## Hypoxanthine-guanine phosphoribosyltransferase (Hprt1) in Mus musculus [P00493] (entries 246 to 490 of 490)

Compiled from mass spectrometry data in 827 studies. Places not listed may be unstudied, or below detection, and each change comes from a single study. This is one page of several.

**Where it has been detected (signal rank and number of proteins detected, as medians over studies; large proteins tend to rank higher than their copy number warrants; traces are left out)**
* left ventricle [no. 1300 of 4700 (6 studies, 1000 to 1900)]
* TtT/GF cells [no. 850 of 2000 (1 study)]
* left atrium [no. 1400 of 5300 (2 studies, 900 to 1900)]
* right ventricle [no. 1300 of 4800 (4 studies, 1100 to 1700)]
* embryonic cerebral cortex [no. 1500 of 6200 (2 studies, 1300 to 1800)]
* small intestine epithelium [no. 1300 of 4200 (2 studies, 1200 to 1300)]
* NIH-3T3 cells [no. 1300 of 4600 (8 studies, middle half 960 to 2000)]
* muscle stem cells [no. 1500 of 5900 (2 studies, 1000 to 2000)]
* muscle satellite cells [no. 1000 of 2700 (1 study)]
* mast cells [no. 1600 of 6600 (1 study)]
* 3T3-L1 adipocytes [no. 1100 of 3000 (1 study)]
* tear fluid [no. 730 of 1300 (2 studies, 590 to 870)]
* cerebrospinal fluid [no. 950 of 2200 (3 studies, 830 to 1200)]
* liver endothelial cells [no. 1300 of 4100 (1 study)]
* brown adipose tissue [no. 1400 of 4300 (11 studies, middle half 1100 to 1500)]
* N9 microglia [no. 1600 of 6300 (1 study)]
* cortical cultures (Mus musculus with Human alphaherpesvirus 1) [no. 1300 of 4100 (1 study)]
* bone marrow-derived dendritic cells (Mus musculus with Murine coronavirus) [no. 1100 of 2600 (1 study)]
* abscess interface (Mus musculus with Staphylococcus aureus) [no. 980 of 2200 (1 study)]
* colon (Mus musculus with Citrobacter rodentium) [no. 1400 of 4700 (1 study)]
* kidney medullary cells [no. 1400 of 4200 (1 study)]
* heart infarct border zone [no. 1100 of 2900 (1 study)]
* hippocampal slice culture [no. 890 of 1800 (1 study)]
* cardiomyocytes [no. 1400 of 3900 (2 studies, 940 to 1800)]
* cortical cultures [no. 1400 of 4200 (1 study)]
* cochlea [no. 790 of 1300 (1 study)]
* trachea [no. 790 of 1300 (1 study)]
* diaphragm [no. 1700 of 6100 (1 study)]
* kidney cortex [no. 910 of 1700 (1 study)]
* heart left ventricle [no. 1500 of 4200 (5 studies, 430 to 2000)]
* heart [no. 1400 of 3800 (30 studies, middle half 1100 to 1600)]
* MH22a cells [no. 1800 of 6300 (1 study)]
* gastric epithelial cells [no. 1500 of 4400 (1 study)]
* alveolar type 2 cells [no. 1400 of 3700 (1 study)]
* lymph node fibroblastic reticular cells [no. 1200 of 2800 (1 study)]
* glomerular endothelial cells [no. 1500 of 4000 (1 study)]
* MEF cells [no. 1700 of 5100 (1 study)]
* prostate [no. 1300 of 3100 (2 studies, 1200 to 1400)]
* dorsal root ganglion macrophages [no. 1000 of 1900 (1 study)]
* soleus muscle [no. 1600 of 4500 (6 studies, 960 to 2500)]
* neural stem cells [no. 2000 of 6500 (2 studies, 1500 to 2400)]
* retinal progenitor cells [no. 1700 of 4700 (1 study)]
* sublingual gland [no. 1500 of 3900 (1 study)]
* colon epithelial cells [no. 1700 of 4700 (5 studies, 340 to 2100)]
* urine [no. 1200 of 2000 (1 study)]
* embryo [no. 1900 of 5400 (2 studies, 890 to 3000)]
* Th17 cells [no. 1800 of 4600 (2 studies, 380 to 3200)]
* induced regulatory T cells [no. 1600 of 3800 (1 study)]
* Pfa1 embryonic fibroblasts [no. 1400 of 2800 (1 study)]
* tibialis anterior muscle [no. 1500 of 3000 (1 study)]
* cecal submucosal edema [no. 1200 of 2100 (1 study)]
* late 2-cell embryo [no. 2000 of 5200 (2 studies, 1500 to 2400)]
* neural progenitor cells [no. 1300 of 2400 (1 study)]
* hepatoma cells [no. 2600 of 8600 (1 study)]
* tendon [no. 1600 of 3000 (2 studies, 1400 to 1700)]
* submandibular gland [no. 1800 of 3900 (1 study)]
* glomerulus [no. 1900 of 4200 (5 studies, 1100 to 2400)]
* Purkinje cells [no. 1500 of 2600 (1 study)]
* 2-cell embryo [no. 1400 of 2200 (1 study)]
* aorta [no. 1900 of 4000 (4 studies, 1000 to 2200)]
* cortical neurons (Mus musculus with West Nile virus) [no. 2200 of 4800 (1 study)]
* KP-1 cells [no. 2000 of 3600 (1 study)]
* cortical astrocytes [no. 2600 of 6500 (1 study)]
* superior mesenteric artery [no. 1600 of 2400 (1 study)]
* skeletal muscle [no. 2000 of 3800 (8 studies, middle half 1800 to 2100)]
* colon epithelium (Mus musculus with Citrobacter rodentium) [no. 2600 of 6300 (1 study)]
* rectus femoris muscle [no. 1700 of 2700 (1 study)]
* 1-cell embryo [no. 1700 of 2500 (1 study)]
* aortic root [no. 1700 of 2400 (1 study)]
* late 1-cell embryo [no. 2600 of 5200 (2 studies, 1700 to 3400)]
* ML-1 cells [no. 3000 of 7000 (1 study)]
* spinal cord neural stem cells [no. 2700 of 5400 (1 study)]
* hematopoietic stem cells [no. 2600 of 5100 (2 studies, 500 to 4700)]
* mammary xenograft tumor (Homo sapiens with Mus musculus) [no. 3300 of 8100 (1 study)]
* mesangial cells [no. 2200 of 3500 (1 study)]
* mIMCD-3 cells [no. 2700 of 5100 (2 studies, 2400 to 3100)]
* muscle [no. 2300 of 3500 (1 study)]
* spinal cord stem cell cultures [no. 3900 of 7700 (1 study)]
* gastrocnemius muscle [no. 3000 of 4700 (2 studies, 2900 to 3200)]
* hippocampal graft (Homo sapiens with Mus musculus) [no. 5200 of 7600 (1 study)]

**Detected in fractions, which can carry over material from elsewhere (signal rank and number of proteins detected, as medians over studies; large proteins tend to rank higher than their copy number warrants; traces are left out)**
* brain microvessels, microvascular fragments [no. 180 of 9100 (1 study)]
* MIN6 cells, culture medium [no. 69 of 1100 (1 study)]
* bone marrow, cytoplasm [no. 190 of 7300 (1 study)]
* retina photoreceptor segments, photoreceptor segments [no. 130 of 3000 (1 study)]
* cortical neuron neurites, neurites [no. 180 of 4500 (1 study)]
* gonadal white adipocytes, culture medium [no. 220 of 6900 (1 study)]
* retina outer nuclear layer, outer nuclear layer [no. 150 of 3200 (1 study)]
* embryonic stem cells, nucleus [no. 190 of 4200 (1 study)]
* mesothelial cells, cytosol [no. 210 of 4200 (1 study)]
* cerebral cortex, cytosol [no. 310 of 8200 (1 study)]
* hippocampus, cytosol [no. 310 of 7800 (1 study)]
* pancreatic cancer cells, culture medium [no. 200 of 2800 (1 study)]
* bone marrow neutrophils, neutrophil extracellular traps (Mus musculus with SFTS virus) [no. 260 of 4200 (1 study)]
* T-cell blasts, T-cell immunological synaptosomes [no. 250 of 3300 (1 study)]
* striatum, synaptosomes [no. 390 of 7800 (1 study)]
* bone marrow-derived macrophages, culture medium [no. 170 of 1200 (1 study)]
* bone marrow neutrophils, neutrophil extracellular traps [no. 350 of 4600 (1 study)]
* induced regulatory T cells, cell surface [no. 250 of 2400 (1 study)]
* cytotoxic T cells, extracellular vesicles [no. 140 of 590 (1 study)]
* cytotoxic T cells, culture medium [no. 190 of 1000 (1 study)]
* cortical neuron soma, soma [no. 470 of 5800 (1 study)]
* iKras PDAC cells, OOPS organic phase [no. 340 of 2800 (1 study)]
* embryonic fibroblasts, cytoplasm [no. 300 of 2000 (1 study)]
* C2C12 cells, cytoplasm [no. 570 of 6900 (1 study)]
* hippocampus, soluble fraction [no. 270 of 1500 (1 study)]
* brain endothelial cells, culture medium [no. 320 of 2000 (1 study)]
* stem cells, chromatin [no. 480 of 4300 (1 study)]
* brain, synaptic vesicles [no. 430 of 3100 (1 study)]
* embryonic fibroblasts, culture medium [no. 370 of 2300 (2 studies, 240 to 510)]
* T-cell blasts, exosomes [no. 440 of 3100 (1 study)]
* hepatocytes, culture medium [no. 300 of 1400 (1 study)]
* 9091 pancreatic cancer cells, culture medium [no. 440 of 2700 (1 study)]
* fibroblasts, culture medium [no. 370 of 1900 (2 studies, 320 to 420)]
* Renca cells, extracellular vesicles [no. 250 of 840 (1 study)]
* SCLC cells, extracellular vesicles [no. 410 of 2300 (1 study)]
* small intestinal epithelial cells, cytosol [no. 610 of 4900 (1 study)]
* 8661 pancreatic cancer cells, culture medium [no. 450 of 2600 (1 study)]
* bone marrow c-Kit+ cells, culture medium [no. 290 of 1000 (1 study)]
* hepatic stellate cells, cytosol [no. 530 of 3100 (1 study)]
* MH-S cells, extracellular vesicles [no. 660 of 4300 (1 study)]
* cortical cultures, culture medium (Mus musculus with Human alphaherpesvirus 1) [no. 540 of 2600 (1 study)]
* bone marrow, membranes [no. 1000 of 8500 (1 study)]
* MC38 cells, culture medium [no. 480 of 1800 (1 study)]
* cerebral cortex, synaptosomes [no. 930 of 6400 (2 studies, 730 to 1100)]
* frontal cortex, synaptosomes [no. 660 of 3000 (1 study)]
* cerebral cortex, synaptoneurosomes [no. 1100 of 8600 (1 study)]
* hippocampus, P2 membrane fraction [no. 660 of 2900 (1 study)]
* brain, extracellular vesicles [no. 570 of 2100 (3 studies, 300 to 720)]
* inferior colliculus, synaptosome-enriched P2 fraction [no. 860 of 4700 (1 study)]
* brain, mitochondria [no. 720 of 3100 (1 study)]
* hippocampus, synaptosomes [no. 930 of 4800 (5 studies, 580 to 1100)]
* mesothelial cells, membranes [no. 1100 of 6000 (1 study)]
* brain and spinal cord, myelin [no. 920 of 4400 (1 study)]
* synaptosomes [no. 780 of 3000 (1 study)]
* brain, synaptoneurosomes [no. 930 of 4300 (1 study)]
* striatum, synaptic membranes [no. 700 of 2400 (1 study)]
* cortical cultures, culture medium [no. 730 of 2500 (1 study)]
* tail tendon, soluble fraction [no. 770 of 2600 (1 study)]
* liver, cytoplasm [no. 1300 of 6600 (1 study)]
* astrocytes, culture medium [no. 920 of 3400 (1 study)]
* liver, membranes [no. 970 of 3500 (1 study)]
* spinal cord, insoluble fraction [no. 1100 of 3800 (1 study)]
* retina, membranes [no. 1200 of 4200 (1 study)]
* kidney, nuclear extract [no. 1600 of 7200 (1 study)]
* brain endothelial cells, extracellular vesicles [no. 1500 of 4900 (1 study)]
* lung, nuclear extract [no. 2000 of 7400 (1 study)]

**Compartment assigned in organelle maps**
* cytosol [kidney, liver, RAW264.7 cells]

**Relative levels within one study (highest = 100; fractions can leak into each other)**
* blastocyst 100, morula 62, 8-cell embryo 10, 4-cell embryo 6, down to 2-cell embryo 1
* glomerular endothelial cells 100, podocytes 76, mesangial cells 44
* thymus 100, spleen 51, lung 22, kidney 2
* blastocyst 100, morula 62, 8-cell embryo 29, 4-cell embryo 10, down to MII oocytes 3
* cultured microglia 100, BV-2 cells 67, microglia 47
* brain 100, liver 74, kidney 56
* gonadal adipose tissue 100, subcutaneous white adipose tissue 80, brain 79, bone marrow 63, down to skeletal muscle 10
* paw skin 100, dorsal spinal cord 87, sciatic nerve 55, dorsal root ganglion 41
* fractions of neural stem cells: cytosol 100, whole 50, nucleus 11
* fractions of 4T1 cells: blebbisomes 100, small extracellular vesicles 15, large extracellular vesicles 5

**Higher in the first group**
* conditioned medium of lethally irradiated mouse 3T3-J2 fibroblast feeder cells; low-quality vs standard-quality feeder layer, medium at 16 h: 1.8× (n=3)
* mouse oocytes and preimplantation embryos; 8-cell embryo vs 4-cell embryo: 3× (n=3)
* B cells purified from lymph nodes of adult C57BL/6 mice; anti-IgM (40 h) vs naive: 1.9× (n=3)
* B cells purified from lymph nodes of adult C57BL/6 mice; anti-IgM + anti-CD40 (40 h) vs naive: 2.2× (n=3)
* B cells purified from lymph nodes of adult C57BL/6 mice; anti-IgM + anti-CD40 + IL-4 (40 h) vs naive: 1.6× (n=3)
* blastocysts from C57BL/6J female x PWK/PhJ male mice, cultured in vitro from 8-cell embryos vs full-grown oocytes of C57BL/6J female mice; blastocyst vs full-grown oocyte: quantified only in Blastocyst (n=2)
* cortex and hippocampus of mouse brain; Lamp2a knockout vs wild type: 1.8× (n=3)
* mouse embryonic fibroblasts and early iPSC colonies during reprogramming with Yamanaka factors; day 3 vs day 0 of reprogramming, wild-type: 2.8× (n=3)
* mouse embryonic fibroblasts and early iPSC colonies during reprogramming with Yamanaka factors; day 3 vs day 0 of reprogramming, CYLD-deficient: 1.6× (n=3)
* forepaws of mice; RDEB vs wild type, 3-4 weeks old: 1.8× (n=3)
* gastrocnemius muscle of adult male mice; COX10 knockout vs wild type: 3.3× (n=3)
* hearts of 26-day-old Bud23 fl/fl mice; Bud23 knockout (Mck-Cre) vs Cre-negative littermate control: 1.6× (n=3)
* heart tissue of mice; heterozygous Chchd10 mutant knock-in vs wild type: 1.8× (n=4)
* heart tissue of adult mice; transverse aortic constriction (7 days) vs sham surgery (7 days): 1.6× (n=4)
* heart tissue of mice; Barth syndrome model vs wild type, both given solvent: 2.5× (n=3)
* NP-40 soluble fraction of left ventricles of 14-17 week old mice; Rbm20 P635L knock-in vs wild type: 1.6× (n=6)
* NP-40 soluble fraction of left ventricles of 14-17 week old mice; Rbm20 R636Q knock-in vs wild type: 1.6× (n=6)
* neutrophils differentiated from mouse Hoxb8 cells for 4 days vs mouse Hoxb8 cell-derived progenitors, before differentiation; day 4 neutrophils vs day 0 progenitors, control cells: 1.8× (n=3)
* inguinal white adipose tissue of adult male C57BL/6J mice; high-fat diet-induced obesity vs chow-fed control: 2.1× (n=5)
* mouse oocytes and preimplantation embryos; late 2-cell embryo vs late 1-cell embryo: 1.9× (n=3)
* liver of C57BL/6N-background mice; Apc/Smad4 intestinal cancer cachexia vs wild-type littermates, females: 1.4× (n=2)
* liver of adult C57BL/6 mice; NRF1 knockout vs control: 3× (n=12)
* livers of adult female mice after 24 h fasting; hepatocyte Tsc1 knockout with RagA GTP vs wild type: 1.4× (n=4)
* cytoplasmic fraction of livers from 3-month-old C57BL/6 mice; hepatocyte-specific Atg7 knockout vs control: 3.9×
* cytoplasmic fraction of livers from 3-month-old C57BL/6 mice; hepatocyte Atg7 knockout with p62 S351A vs control: 3.4×
* lungs of adult mice with doxycycline-inducible Nedd4-2 deletion in lung epithelial cells and littermate controls; Nedd4-2 conditional knockout vs control, both on vehicle food: 1.7× (n=8)
* lung tissue of mice; bleomycin vs saline, in Vcan heterozygous mice: 2.6× (n=3)
* lung of adult C57BL/6J mice; bleomycin (21 days) vs PBS, in wild type: 1.3× (n=3)
* cultured primary mouse mast cells; IL-4 and IL-33 vs untreated: 1.6× (n=4)
* cultured primary mouse mast cells; IgE, IL-4 and IL-33 vs untreated: 1.9× (n=4)
* matrix vesicles isolated from extracellular matrix of MC3T3-E1 mouse osteoblast cultures; day 21 vs day 7 of osteogenic differentiation: 1.6× (n=3)
* mouse oocytes and pre-implantation embryos, zona pellucida removed; morula vs 8-cell embryo: 6× (n=2)
* mouse oocytes and preimplantation embryos; morula vs 8-cell embryo: 2× (n=3)
* prostate tissue of mice; hormone pellet (8 weeks) vs untreated: 2.2× (n=7)
* right ventricle of mice; Pkp2 conditional knockout vs control: 1.3× (n=5)
* back skin of adult mice; imiquimod with vehicle gel vs vehicle gel only: 1.6× (n=6)
* flow-sorted splenic CD4+ T cells from Plasmodium chabaudi-infected mice at day 6 of infection; activated (CD11a-positive) vs control (CD11a-negative) CD4+ T cells, in wild-type mice: 1.6× (n=3)
* subcutaneous white adipose tissue of adult male C57BL/6 mice; high-fat diet in low responders vs control diet: 1.5× (n=5)
* visceral white adipose tissue of adult male C57BL/6 mice; high-fat diet vs control diet: 1.5× (n=6)

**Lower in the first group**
* single pre-implantation mouse embryos; mTOR inhibitor (5 days) vs normal E4.5: 2.2× (n=4)
* bone marrow-derived macrophages from C57BL/6 mice differentiated in culture with M-CSF; PGN4.9 nanoadjuvant vs no nanoadjuvant, in IL-4-polarised macrophages: 2.4× (n=3)
* C2C12 mouse myoblast cells; Zbed6 knockout vs wild type: 2.1×
* primary CD4+ T cells from mice transduced with an empty vector; CD3/CD28 activation for 48 h vs non-stimulated, empty vector: 1.6× (n=4)
* cochleae of male BALB/c mice vs cochleae of adult male BALB/c mice; neonatal vs normal-hearing adult: 1.9× (n=3)
* EpCAM+ colonic epithelial cells sorted from distal colon of C57BL/6 mice; wild-type C. rodentium-attached cells (6 dpi) vs uninfected: 2.4× (n=3)
* EpCAM+ colonic epithelial cells sorted from distal colon of C57BL/6 mice; CRM12 C. rodentium-attached cells (6 dpi) vs uninfected: 2.1× (n=3)
* EpCAM+ colonic epithelial cells sorted from distal colon of C57BL/6 mice; C. rodentium-attached vs non-attached cells, wild-type infection at 6 dpi: 1.6× (n=3)
* EpCAM+ colonic epithelial cells sorted from distal colon of C57BL/6 mice; C. rodentium-attached vs non-attached cells, CRM12 infection at 6 dpi: 1.5× (n=3)
* mouse embryonic fibroblasts and early iPSC colonies during reprogramming with Yamanaka factors; CYLD-deficient vs wild-type, day 3 of reprogramming: 3.1× (n=3)
* mouse embryonic fibroblasts and early iPSC colonies during reprogramming with Yamanaka factors; CYLD-deficient vs wild-type, day 4 of reprogramming: 3.5× (n=3)
* female 1.8 XX mouse embryonic stem cells; XO vs XX wild type: 1.7× (n=6)
* epididymal visceral white adipose tissue of mice; 4 weeks high-fat diet then 4 weeks chow vs 8 weeks regular chow: 2× (n=5)
* mouse embryonic stem cell-derived gastruloids; 120 h vs 0 h: 2.1× (n=3)
* intestinal epithelial cells isolated from the colon of mice; wild-type Citrobacter rodentium infection vs uninfected: 1.6× (n=2)
* leukemia stem cell-enriched GFP+Kit+ bone marrow cells from mice transplanted with LSK cells transduced with an oncogene; AML1-ETO-driven vs MLL-AF9-driven leukemia: 1.6× (n=4)
* liver of C57BL/6J mice; 4 weeks vs 1 week of age: 1.5× (n=10)
* sorted male germ cells from mouse testis; early diplotene vs late pachytene spermatocytes: 1.7× (n=3)

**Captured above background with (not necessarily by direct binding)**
* streptavidin pull-downs of V5-FZD4-BioID from mouse bEnd.3 brain endothelial cells vs streptavidin pull-downs of GFP-BioID from mouse bEnd.3 brain endothelial cells; FZD4-BioID pull-down vs GFP-BioID pull-down: quantified only in FZD4 bait (n=2)
* streptavidin pull-downs from mouse embryonic stem cells stably expressing BirA* fusion proteins; BirA*-LSD1 pull-down vs BirA*-NLS, before retinoic acid: 2× (n=4)
* streptavidin pull-downs from mouse embryonic stem cells stably expressing BirA* fusion proteins; BirA*-LSD1 pull-down vs BirA*-NLS, retinoic acid for 24 h: 2.4× (n=4)
* ChIP pull-downs of crosslinked chromatin from mouse R1E embryonic stem cells; TRF2 ChIP vs IgG ChIP: 3.4× (n=4)
* streptavidin pull-downs from medial forebrain bundle of adult mice with APEX2 expressed in dopaminergic neurons; APEX2 labeling vs APEX2-negative control: quantified only in MFB APEX2 (n=4)
* sciatic nerve axoplasm of mice, pulled down with biotinylated RNA; B2 SINE 5' fragment RNA pull-down vs biotin-only pull-down: 3.3× (n=3)
* sciatic nerve axoplasm of mice, pulled down with biotinylated RNA; B2 SINE 3' fragment RNA pull-down vs biotin-only pull-down: 2.6× (n=3)
* anti-inceptor immunoprecipitates from testis of adult wild-type mice vs anti-IgG isotype control immunoprecipitates from testis of adult wild-type mice; inceptor antibody IP vs isotype control IP: 4.9× (n=6)

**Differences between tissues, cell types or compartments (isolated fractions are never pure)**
* Mus musculus; brain capillary fraction vs whole brain lysate: 3.2× lower (n=4)
* Mus musculus; GFP-positive interneurons vs GFP-negative cells, both from sham mice: 2.7× lower (n=6)
* Mus musculus; GFP-positive interneurons vs GFP-negative cells, both sham: 2.8× lower (n=6)
* Mus musculus; dorsal spinal cord vs dorsal root ganglia: 2× higher (n=6)
* FACS-sorted cells from mouse embryonic stem cell-derived gastruloids; BFP-positive vs reporter-negative cells: 1.8× higher (n=3)
* Mus musculus; kidney vs brain: 1.8× lower (n=2)
* Mus musculus nuclear extract; kidney vs liver, ZT4: 1.9× higher (n=3)
* Mus musculus nuclear extract; kidney vs liver, ZT7: 2.3× higher (n=3)
* hepatocytes sorted by CD73 and E-cadherin from mouse liver; lobule layer 8 vs lobule layer 1: 1.8× lower (n=5)
* Mus musculus; liver vs brain: 1.4× lower (n=2)
* Mus musculus; lung vs kidney: 8.9× higher (n=3)
* Mus musculus nuclear extract; lung vs liver, ZT7: 1.5× higher (n=3)
* Mus musculus; mesangial cells vs endothelial cells: 2.2× lower (n=5)
* mouse neural stem cells; nucleus vs whole cell input: 4.4× lower (n=4)
* mouse neural stem cells; nucleus vs cytosol: 8.9× lower (n=4)
* Mus musculus; pDC vs cDC2: 1.6× lower (n=4)
* Mus musculus; epithelial cell-enriched fraction vs whole jejunum tissue: 1.5× lower (n=9)
* Mus musculus T-cell blasts; TIS vs parental cell lysate: 1.7× higher (n=3)
* Mus musculus T-cell blasts; exosomes vs parental cell lysate: 1.6× higher (n=3)
* soleus muscle of mice, dissected into parts; tendon vs central muscle: 2.9× higher (n=4)
* soleus muscle of mice, dissected into parts; tendon vs muscle-tendon junction: 3× higher (n=4)
* Mus musculus; thymus vs spleen: 1.6× higher (n=3)

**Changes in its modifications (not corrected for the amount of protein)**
* T111 phosphorylation (P00493): mouse 3T3-L1 adipocytes differentiated in culture; insulin (100 nM, 10 min) vs no insulin, in control cells: quantified only in control insulin (n=6)